== PA3710, Probable GMC-type oxidoreductase in Pseudomonas aeruginosa ==

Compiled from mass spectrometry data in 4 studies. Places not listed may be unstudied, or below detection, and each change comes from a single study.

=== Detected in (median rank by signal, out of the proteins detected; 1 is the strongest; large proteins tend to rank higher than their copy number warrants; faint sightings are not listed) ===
- cultured cells — rank 1600 of 3800 (4 studies, 1400 to 1900)

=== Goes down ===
- oxaborole-resistant mutant 10 vs wild type, in Pseudomonas aeruginosa cultured in LB medium to early stationary phase: 3.3x (n=4)
- oxaborole-resistant mutant 11 vs wild type, in Pseudomonas aeruginosa cultured in LB medium to early stationary phase: 3.4x (n=4)
- 10 µM D3 vs DMSO, in Pseudomonas aeruginosa PAO1 cells: 1.6x (n=4)